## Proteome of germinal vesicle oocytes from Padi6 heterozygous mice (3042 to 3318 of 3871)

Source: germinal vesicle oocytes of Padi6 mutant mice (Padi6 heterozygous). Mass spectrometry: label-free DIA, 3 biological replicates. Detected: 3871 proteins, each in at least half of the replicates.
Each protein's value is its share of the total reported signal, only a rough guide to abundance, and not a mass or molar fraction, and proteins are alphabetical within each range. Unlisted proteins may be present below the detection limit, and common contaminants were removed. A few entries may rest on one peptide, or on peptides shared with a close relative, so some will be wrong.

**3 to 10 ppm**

Aars2
Acacb
Adam17
Afmid
Aldh1l1
Alpl
Ambra1
Angel1
Ano6
Anxa11
Apip
Aplp2
Arfgef3
Arl6
Armh3
Atg4b
Atg7
Atl2
Atp13a1
Atp6v0a4
Atp8a1
Atrn
B1ARW8 (Uncharacterized protein C1orf122 homolog)
Babam1
Bdh1
Bles03
Camkmt
Ccdc12
Cdh2
Cdh3
Cdk5rap3
Celf1
Cenps
Cenpv
Cfap20
Chd9
Chtf18
Ciapin1
Cisd2
Ckap2
Clasp2
Clpx
Cmpk2
Cog2
Cog8
Cox15
Cstb
Ctnnbl1
Ctnnd1
Ctr9
Cyp20a1
Dcaf1
Ddx21
Derl3
Dkc1
Dsn1
Ears2
Ecd
Echdc1
Ect2
Egfr
Elp2
Emc8
Enoph1
Erich5
Exd1
Exoc3
Exosc1
Exosc2
Fa2h
Fadd
Fanci
Fen1
Fhod3
Fmnl2
Fpgt
Fut8
Galk2
Gapvd1
Gar1
Gatd1
Gdpd2
Ggps1
Ghdc
Golga3
Gopc
Gosr2
Gpat2
Grsf1
Gtf2a2
H1-1
H1-5
H2az1/H2az2
Haus7
Hdgf
Hdgfl2
Herc2
Hibch
Hmgb3
Hmgn5
Hnrnpa0
Hs1bp3
Hspa14
Icoslg
Ier3ip1
Ift74
Ighg1
Il1rap
Ipo4
Isoc2a
Itch
Itga1
Itgb5
Jam2
Klhdc3
Klhl18
Larp7
Las1l
Lgalsl
Lmf1
Map1s
Map2
Map4k4
Map4k5
Mboat2
Mcee
Mctp2
Med17
Med30
Med4
Mib1
Mkrn2
Mmaa
Mmut
Mpdz
Mri1
Mrpl16
Mrpl24
Mrpl58
Mrps10
Mrps27
Mrps28
Mrtfb
Msn
Msto1
Mtif2
Myadm
Naa25
Ncaph
Ndufaf3
Nedd1
Nedd4
Nemf
Nhp2
Nin
Nras
Nt5m
Nup160
Nup188
Nup88
Otud4
Otulin
Oxnad1
Patl1
Pawr
Pbk
Pcm1
Pcnt
Pdk1
Pdzd11
Pex26
Phex
Phf5a
Pir
Pkp4
Plekha7
Polr1c
Ppp1r21
Prkab1
Prpf6
Prpsap1
Prxl2a
Psip1
Pspc1
Ptdss1
Pxmp2
Pym1
Qrich1
Rab11fip1
Rab35
Rab3ip
Rabep1
Raet1c
Raly
Ranbp3
Rbm17
Rbm27
Reep6
Rfpl4a
Rgl2
Rnf130
Rpa3
Rsl1d1
Rspo2
Sap18
Sap30bp
Scrn3
Senp3
Septin9
Sergef
Shroom2
Sidt2
Slc25a17
Slc2a1
Slc35a2
Slc44a1
Slc8a1
Smad4
Smarcal1
Smim1
Snap91
Snrnp40
Snupn
Snx4
Snx8
Soat1
Sort1
Ssh3
Stn1
Ston2
Strn4
Sts
Stx18
Stx4
Stx6
Stxbp3
Supt6h
Tacc1
Taf5
Tdrd7
Tesk2
Tex19.2
Thumpd1
Thumpd3
Tm9sf1
Tmem185a/Tmem185b
Tmem209
Tmem33
Tpm2
Traf3
Trmt1
Tsc22d4
Tst
Ttc19
Ttc33
Tusc2
Txn2
Txndc11
Ubac1
Uqcc1
Vars2
Vps28
Vps9d1
Vrk1
Washc4
Washc5
Wdr20
Wls
Xpnpep3
Xpo5
Yars2
Yif1b
Yipf4
Ythdc2
Zfr
Znf511
Zwint